== Mus musculus Stradb, STE20-related kinase adapter protein beta ==

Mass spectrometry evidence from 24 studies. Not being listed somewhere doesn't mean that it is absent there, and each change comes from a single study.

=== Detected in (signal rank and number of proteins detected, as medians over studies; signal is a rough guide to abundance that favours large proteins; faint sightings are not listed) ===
  full-grown oocytes | rank 2800 of 4200 (1 study)
  soleus muscle | rank 3300 of 5000 (2 studies, 3200 to 3400)
  brown adipose tissue | rank 3600 of 5700 (4 studies, 2700 to 5100)
  left ventricle | rank 3400 of 5100 (2 studies, 3000 to 3800)
  diaphragm | rank 3800 of 6100 (1 study)
  liver | rank 4600 of 8200 (8 studies, middle half 3900 to 5400)

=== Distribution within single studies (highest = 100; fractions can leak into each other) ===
  brain 100, liver 19, kidney 10

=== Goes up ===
  kidney of C57BL/6J mice | 4 weeks vs 1 week of age | 3.5× (n=10)
  subcutaneous white adipose tissue of male C57BL/6J mice | cold (5 °C) vs thermoneutral (30 °C), 3 weeks | 1.6× (n=5)

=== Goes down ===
  intestinal epithelial cells isolated from the colon of mice | wild-type Citrobacter rodentium infection vs uninfected | 1.7× (n=2)
  livers of adult female mice after 24 h fasting | hepatocyte Tsc1 knockout with RagA GTP vs wild type | 1.6× (n=4)
  cytoplasmic fraction of livers from 3-month-old C57BL/6 mice | hepatocyte-specific Atg7 knockout vs control | 1.9×

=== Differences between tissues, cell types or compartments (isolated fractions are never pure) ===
  Mus musculus | kidney vs brain | 10× lower (n=2)
  Mus musculus nuclear extract | kidney vs liver, ZT7 | 2× lower (n=3)
  Mus musculus | liver vs brain | 5.2× lower (n=2)
  Mus musculus nuclear extract | lung vs liver, ZT7 | 4.8× lower (n=3)
  Mus musculus nuclear extract | lung vs liver, ZT10 | 7.2× lower (n=3)